Title: PTPN11 (Tyrosine-protein phosphatase non-receptor type 11) in Homo sapiens [Q06124] (entries 1 to 249 of 999)

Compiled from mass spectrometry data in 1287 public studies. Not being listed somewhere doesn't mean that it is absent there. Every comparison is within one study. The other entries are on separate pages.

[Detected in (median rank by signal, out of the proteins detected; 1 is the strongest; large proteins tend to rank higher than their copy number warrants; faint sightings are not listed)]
LPS141 cells [rank 120 of 6600 (1 study)]
interventricular septum [rank 180 of 5400 (1 study)]
LM2 cells [rank 310 of 7400 (1 study)]
iPSC-derived midbrain progenitor cells [rank 310 of 6700 (1 study)]
premotor cortex [rank 230 of 3700 (1 study)]
MRC-5 cells (Homo sapiens with Simian adenovirus Y25 with Severe acute respiratory syndrome coronavirus 2) [rank 370 of 5900 (1 study)]
GSC456 glioblastoma stem cells [rank 410 of 7000 (1 study)]
kidney tubular epithelial cells [rank 490 of 9200 (1 study)]
NALM-6 cells [rank 500 of 8100 (1 study)]
endothelial colony forming cells [rank 510 of 8300 (1 study)]
mammary epithelial and breast cancer cell lines [rank 380 of 4300 (1 study)]
T2 cells [rank 420 of 4700 (1 study)]
MCF7 and T47D cells [rank 540 of 7400 (1 study)]
differentiated neural progenitor cells [rank 480 of 5900 (1 study)]
pancreatic stroma [rank 470 of 5300 (1 study)]
KM12L4a cells [rank 510 of 5600 (1 study)]
AC16 cells (Homo sapiens with Severe acute respiratory syndrome coronavirus 2) [rank 450 of 4400 (1 study)]
1BR3-hTERT cells [rank 590 of 7400 (1 study)]
iPSC-derived neuronal cells [rank 600 of 7600 (1 study)]
SNU-C5 cells (Homo sapiens with Escherichia coli) [rank 650 of 9100 (1 study)]
LGG275 astrocytoma cells [rank 500 of 5300 (1 study)]
Ewing sarcoma cells [rank 600 of 7300 (1 study)]
urothelial tumoroids [rank 440 of 3800 (1 study)]
hippocampal graft (Homo sapiens with Mus musculus) [rank 640 of 7600 (1 study)]
SNU-C5 cells [rank 650 of 8000 (1 study)]
Panc 10.05 cells [rank 550 of 5500 (1 study)]
iPSC-derived retinal pigment epithelium [rank 650 of 7600 (1 study)]
cancer cell lines [rank 630 of 6900 (2 studies, 380 to 890)]
NCI-H1568 cells [rank 650 of 7200 (1 study)]
brain [rank 540 of 4700 (5 studies, 330 to 1100)]
OECM-1 cells [rank 660 of 6700 (1 study)]
cortical organoids [rank 580 of 4900 (4 studies, 360 to 840)]
MUTZ-3 cells [rank 540 of 4200 (1 study)]
HK-2 cells (Homo sapiens with Severe acute respiratory syndrome coronavirus 2) [rank 550 of 4300 (1 study)]
MEL202 R625G-DEG cells [rank 750 of 7900 (1 study)]
bronchial epithelial cells (Homo sapiens with Severe acute respiratory syndrome coronavirus 2) [rank 620 of 5400 (1 study)]
pancreatic neuroendocrine neoplasm [rank 710 of 7000 (1 study)]
OCI-Ly1 cells [rank 760 of 7900 (1 study)]
mesangial cells [rank 710 of 6800 (1 study)]
retinal pigment epithelium [rank 730 of 7100 (1 study)]
urothelial cells [rank 750 of 7500 (1 study)]
bronchial epithelial cells (Homo sapiens with Severe acute respiratory syndrome-related coronavirus) [rank 640 of 5400 (1 study)]
iPSC-derived neural cells [rank 800 of 8300 (1 study)]
CHME3 cells [rank 540 of 3800 (1 study)]
urothelial cells (Homo sapiens with BK polyomavirus) [rank 770 of 7500 (1 study)]
PANC-1 and stellate cell co-culture [rank 420 of 2200 (1 study)]
cervical squamous cell carcinoma cells [rank 710 of 6300 (1 study)]
luminal progenitor cells [rank 690 of 5800 (1 study)]
frontal cortex [rank 540 of 3500 (6 studies, 280 to 1200)]
cerebral cortex [rank 680 of 5500 (5 studies, 420 to 860)]
osteosarcoma cells [rank 780 of 7100 (1 study)]
urothelial tumor cells [rank 570 of 3700 (1 study)]
giant cell tumor of bone cells [rank 780 of 7000 (1 study)]
HFFF2 cells [rank 770 of 6700 (1 study)]
Merkel cell carcinoma xenograft tumor (Homo sapiens with Mus musculus) [rank 970 of 11000 (1 study)]
dorsolateral prefrontal cortex [rank 500 of 2800 (1 study)]
COR-L24 cells [rank 870 of 8500 (1 study)]
synovial fibroblasts [rank 730 of 6000 (1 study)]
blood platelets [rank 490 of 2600 (4 studies, 370 to 780)]
SNU-423 cells [rank 780 of 6600 (1 study)]
KBM-7 cells [rank 840 of 7500 (1 study)]
KMS-34 cells [rank 660 of 4700 (1 study)]
SK-MEL-239 cells [rank 670 of 4700 (1 study)]
KM12C cells [rank 800 of 6800 (1 study)]
olfactory bulb [rank 540 of 3000 (2 studies, 480 to 600)]
medulloblastoma tumor [rank 900 of 8300 (1 study)]
1321N1 cells [rank 1000 of 11000 (1 study)]
glioblastoma tumor [rank 560 of 3100 (1 study)]
fibroblasts (Homo sapiens with Murine respirovirus) [rank 860 of 7300 (1 study)]
HLE-B3 cells [rank 680 of 4600 (1 study)]
SK-MEL-28 cells [rank 1100 of 11000 (1 study)]
LS180 cells [rank 1100 of 11000 (1 study)]
dermal interstitial fluid [rank 220 of 480 (1 study)]
SK-N-SH cells (Homo sapiens with Severe acute respiratory syndrome coronavirus 2) [rank 700 of 4600 (1 study)]
renal proximal tubular epithelial cells [rank 890 of 7500 (1 study)]
RC-K8 cells [rank 910 of 7800 (1 study)]
iPSC-derived astrocytes (Homo sapiens with JC polyomavirus) [rank 910 of 7600 (1 study)]
renal proximal tubular epithelial cells (Homo sapiens with BK polyomavirus) [rank 900 of 7500 (1 study)]
synovial membrane [rank 870 of 7000 (1 study)]
SW1463 cells [rank 970 of 8600 (1 study)]
MRC-5 cells [rank 720 of 4700 (2 studies, 380 to 1100)]
JHOC-5 cells [rank 880 of 6900 (2 studies, 360 to 1400)]
medulla oblongata [rank 590 of 2900 (1 study)]
midbrain organoids [rank 730 of 4400 (2 studies, 560 to 900)]
Ishikawa cells [rank 810 of 5400 (2 studies, 720 to 900)]
low-grade serous ovarian carcinoma cell lines [rank 820 of 5500 (1 study)]
TEX cells [rank 920 of 6800 (1 study)]
white matter [rank 630 of 3100 (4 studies, 510 to 810)]
LX-2 cells [rank 970 of 7300 (2 studies, 730 to 1200)]
T-REx-293 cells [rank 960 of 7100 (2 studies, 920 to 1000)]
LS1034 cells [rank 1000 of 7900 (1 study)]
brain parenchyma [rank 270 of 570 (1 study)]
bronchial epithelial cells [rank 710 of 3700 (3 studies, 590 to 2400)]
SKOV3-IP1 cells [rank 940 of 6300 (1 study)]
osteoblasts [rank 1000 of 7100 (1 study)]
melanoma [rank 1000 of 7300 (3 studies, 730 to 2100)]
tumor pericytes [rank 890 of 5600 (1 study)]
Flp-In 293 cells [rank 1000 of 7700 (1 study)]
PeTa cells [rank 730 of 3700 (1 study)]
Hep3B2.1-7 cells [rank 980 of 6600 (1 study)]
WM239A cells [rank 1000 of 7200 (1 study)]
VCaP cells [rank 960 of 6300 (2 studies, 660 to 1300)]
pericytes [rank 980 of 6500 (1 study)]
pancreatic cancer cell lines [rank 720 of 3500 (1 study)]
A549-hACE2 cells (Homo sapiens with Severe acute respiratory syndrome coronavirus 2) [rank 1000 of 6700 (1 study)]
AsPC-1 cells [rank 780 of 4000 (3 studies, 570 to 1100)]
cultured breast cell line [rank 1000 of 6900 (1 study)]
U1 cells (Homo sapiens with Human immunodeficiency virus 1) [rank 990 of 6400 (1 study)]
brainstem [rank 780 of 4000 (1 study)]
A549 cells (Homo sapiens with Simian adenovirus Y25 with Severe acute respiratory syndrome coronavirus 2) [rank 990 of 6400 (1 study)]
T-ALL cells [rank 1100 of 7500 (1 study)]
A549-hACE2 cells [rank 1000 of 6700 (1 study)]
THP-1 macrophages (Homo sapiens with Vaccinia virus) [rank 1100 of 7200 (1 study)]
BxPC-3 cells [rank 730 of 3400 (2 studies, 720 to 730)]
NB4 cells [rank 880 of 4900 (2 studies, 760 to 1000)]
medulloblastoma [rank 1100 of 7700 (2 studies, 870 to 1300)]
ME-1 cells [rank 950 of 5800 (1 study)]
telencephalic organoids [rank 970 of 5900 (1 study)]
colorectal cancer organoids [rank 1000 of 6200 (3 studies, 770 to 1300)]
hESC-derived organoids [rank 1100 of 7200 (1 study)]
SK-MEL-147 cells [rank 1100 of 8000 (1 study)]
substantia nigra [rank 890 of 4800 (3 studies, 480 to 970)]
SET-2 cells [rank 980 of 5900 (1 study)]
MD55A3 cells [rank 1100 of 7700 (1 study)]
GAMG cells [rank 1100 of 7000 (2 studies, 910 to 1200)]
hippocampus [rank 830 of 4100 (4 studies, 580 to 2600)]
tumor [rank 1000 of 6200 (1 study)]
OKF6/TERT1 cells [rank 830 of 4100 (1 study)]
platelets [rank 750 of 3300 (6 studies, 380 to 1200)]
ovarian clear cell carcinoma cells [rank 1000 of 6100 (1 study)]
left atrium [rank 950 of 5300 (1 study)]
right atrium [rank 950 of 5200 (2 studies, 930 to 980)]
patient-derived tumoroids [rank 1100 of 6600 (1 study)]
limbal epithelial stem cells [rank 850 of 4100 (1 study)]
pluripotent stem cell-derived neurons [rank 850 of 4100 (1 study)]
RD cells (Homo sapiens with Enterovirus A71) [rank 680 of 2600 (1 study)]
mesenchymal stem cells [rank 1100 of 6300 (3 studies, 1000 to 1200)]
C-28/I2 cells [rank 820 of 3800 (1 study)]
Purkinje cells [rank 780 of 3400 (1 study)]
KM12SM cells [rank 1100 of 6700 (1 study)]
N/TERT keratinocytes [rank 920 of 4700 (1 study)]
MDA-MB-231 cells [rank 900 of 4500 (37 studies, middle half 640 to 1300)]
RMG-1 cells [rank 680 of 2500 (1 study)]
lentoid bodies [rank 1300 of 8700 (1 study)]
CD34+ hematopoietic stem/progenitor cells [rank 1100 of 7000 (1 study)]
prefrontal cortex [rank 550 of 1600 (3 studies, 270 to 640)]
A673 cells [rank 1100 of 5900 (2 studies, 980 to 1100)]
T24 cells [rank 1200 of 7700 (2 studies, 800 to 1600)]
SaOS-2 cells [rank 1200 of 7000 (1 study)]
HEL92.1.7 cells [rank 1100 of 5800 (1 study)]
peripheral blood mononuclear cells [rank 1100 of 6100 (4 studies, 580 to 1500)]
HaCaT cells (Homo sapiens with Human alphaherpesvirus 1) [rank 1100 of 5800 (1 study)]
UPMM3 cells [rank 790 of 3200 (1 study)]
BJ-5ta cells [rank 1100 of 6400 (1 study)]
embryoid bodies [rank 1200 of 7200 (1 study)]
UPMM2 cells [rank 770 of 3000 (1 study)]
ML-2 cells [rank 1100 of 5800 (1 study)]
OMM2.5 cells [rank 810 of 3400 (1 study)]
cancer-associated fibroblasts [rank 1200 of 6700 (2 studies, 1100 to 1200)]
A1847 cells [rank 940 of 4400 (1 study)]
adipocytes [rank 860 of 3700 (2 studies, 780 to 950)]
Kasumi-1 cells [rank 1000 of 5000 (2 studies, 740 to 1300)]
WaGa cells (Homo sapiens with Merkel cell polyomavirus) [rank 920 of 4200 (1 study)]
HUVEC-CS cells [rank 1100 of 5900 (1 study)]
GP2d cells [rank 1100 of 6200 (1 study)]
pericytes (Homo sapiens with Human immunodeficiency virus 1 with Severe acute respiratory syndrome coronavirus 2) [rank 1200 of 6500 (1 study)]
BJ fibroblasts [rank 720 of 2500 (1 study)]
BLM cells [rank 1300 of 7700 (1 study)]
head and neck squamous cell carcinoma tumor [rank 1400 of 9200 (1 study)]
glioma stem cells [rank 1200 of 7000 (3 studies, 860 to 1500)]
SW620 cells [rank 1200 of 6700 (4 studies, 960 to 1200)]
iPSC-derived myoblasts [rank 1100 of 5700 (1 study)]
bone marrow mesenchymal stem cells [rank 920 of 4000 (3 studies, 870 to 1200)]
gingival fibroblasts (Homo sapiens with Human alphaherpesvirus 1) [rank 1000 of 5200 (1 study)]
JeKo-1 cells [rank 1100 of 5500 (1 study)]
temporal cortex [rank 1000 of 4800 (2 studies, 840 to 1200)]
HEK293 Flp-In cells [rank 1300 of 8400 (1 study)]
Patu-T cells [rank 770 of 2800 (1 study)]
UT-7 cells [rank 1100 of 5900 (1 study)]
organotypic epidermis [rank 1200 of 6700 (1 study)]
A549-ACE2 cells [rank 1100 of 5700 (3 studies, 890 to 1700)]
glioblastoma stem cells [rank 860 of 3400 (1 study)]
TIG-3 cells [rank 1200 of 6700 (1 study)]
BT-549 cells [rank 1100 of 5900 (4 studies, 660 to 2000)]
H1792 cells [rank 800 of 2900 (1 study)]
ACHN cells [rank 870 of 3400 (1 study)]
dental pulp stem cells [rank 980 of 4400 (1 study)]
glioblastoma [rank 900 of 3600 (7 studies, 640 to 2800)]
Jurkat cells [rank 1200 of 6200 (17 studies, middle half 1000 to 1400)]
skin-derived mast cells [rank 950 of 4100 (1 study)]
Hs68 cells [rank 510 of 1200 (1 study)]
U2OS cells [rank 1100 of 5200 (18 studies, middle half 880 to 1700)]
A549-ACE2 cells (Homo sapiens with Severe acute respiratory syndrome coronavirus 2) [rank 1100 of 5700 (3 studies, 840 to 1700)]
OCI-AML2 cells [rank 1200 of 6100 (1 study)]
pericytes (Homo sapiens with Severe acute respiratory syndrome coronavirus 2) [rank 1200 of 6500 (1 study)]
HFFF-TERT fibroblasts (Homo sapiens with Human betaherpesvirus 5) [rank 1300 of 7000 (2 studies, 1000 to 1500)]
mobilized peripheral blood CD34+ cells [rank 1400 of 8300 (1 study)]
subcutaneous adipose tissue [rank 840 of 3100 (4 studies, 520 to 990)]
D283 Med cells [rank 1500 of 9600 (1 study)]
TT cells [rank 1400 of 8100 (1 study)]
SW480 cells [rank 1200 of 6700 (8 studies, middle half 1200 to 1800)]
LN-18 cells [rank 720 of 2300 (1 study)]
Calu-3 cells (Homo sapiens with Severe acute respiratory syndrome coronavirus 2) [rank 1300 of 7400 (4 studies, 570 to 1800)]
MDA-MB-231-LM2 cells [rank 1100 of 5600 (1 study)]
A549 cells (Homo sapiens with Severe acute respiratory syndrome coronavirus 2) [rank 970 of 4100 (4 studies, 550 to 1600)]
MKL-1 cells (Homo sapiens with Merkel cell polyomavirus) [rank 960 of 3900 (1 study)]
HCT116 cells [rank 1100 of 5100 (34 studies, middle half 900 to 1300)]
RS4;11 cells [rank 1200 of 5800 (1 study)]
LS174T cells [rank 1100 of 4700 (2 studies, 870 to 1200)]
pancreatic stellate cells [rank 810 of 2800 (2 studies, 780 to 850)]
HPNE cells [rank 1100 of 4900 (1 study)]
EOL-1 cells [rank 1200 of 5900 (1 study)]
thymus [rank 860 of 3100 (1 study)]
exocrine pancreas parenchyma [rank 1200 of 5900 (1 study)]
lymphoma cell lines [rank 1500 of 9100 (1 study)]
HFFF-TERT fibroblasts [rank 1300 of 6900 (2 studies, 930 to 1700)]
Ewing sarcoma xenograft tumors (Homo sapiens with Mus musculus) [rank 1200 of 5600 (1 study)]
CD4+CCR6+ T cells [rank 1100 of 5000 (1 study)]
A375 cells [rank 1200 of 5900 (14 studies, middle half 970 to 1600)]
A549 cells [rank 1300 of 6300 (26 studies, middle half 1100 to 1700)]
CHP-212 cells [rank 690 of 1900 (1 study)]
cerebellum [rank 960 of 3700 (5 studies, 590 to 1500)]
Flp-In T-REx 293 cells [rank 1400 of 8300 (1 study)]
thoracic aorta [rank 1300 of 6800 (1 study)]
lymphoblastoid cells [rank 950 of 3600 (2 studies, 850 to 1000)]
colon submucosa/wall [rank 870 of 3000 (1 study)]
293T cells (Homo sapiens with Severe acute respiratory syndrome coronavirus 2) [rank 1400 of 7600 (1 study)]
double-positive cells [rank 1200 of 5800 (1 study)]
sensorimotor cortex [rank 900 of 3200 (1 study)]
PSN1 cells [rank 1500 of 8900 (1 study)]
RPMI-8226 cells [rank 1300 of 6200 (2 studies, 1200 to 1300)]
valve interstitial cells [rank 1400 of 7600 (1 study)]
placenta barrier model [rank 1300 of 7000 (1 study)]
PC-3 cells [rank 1200 of 5800 (10 studies, middle half 900 to 1500)]
middle temporal gyrus [rank 910 of 3200 (1 study)]
NT2-D1 cells [rank 1100 of 4800 (1 study)]
Ramos cells [rank 1200 of 5500 (4 studies, 940 to 1400)]
liver spheroids [rank 1200 of 5900 (1 study)]
HFFF-TERT fibroblasts (Homo sapiens with Vaccinia virus) [rank 1400 of 6900 (2 studies, 940 to 1800)]
HEK293 cells [rank 1300 of 5900 (49 studies, middle half 1000 to 1600)]
293T cells [rank 1200 of 5400 (2 studies, 970 to 1400)]
AML cells [rank 1200 of 5800 (4 studies, 820 to 2800)]
low-density neutrophils [rank 930 of 3200 (1 study)]
iPSC-derived cortical neurons [rank 1200 of 5500 (2 studies, 530 to 1900)]
KG-1 cells [rank 1300 of 6000 (1 study)]
RKO cells [rank 1200 of 5200 (9 studies, middle half 1100 to 1300)]
myoblasts (Homo sapiens with Zika virus) [rank 940 of 3300 (1 study)]
patient-derived glioblastoma cells [rank 1000 of 4100 (1 study)]
SIG-M5 cells [rank 1200 of 5800 (1 study)]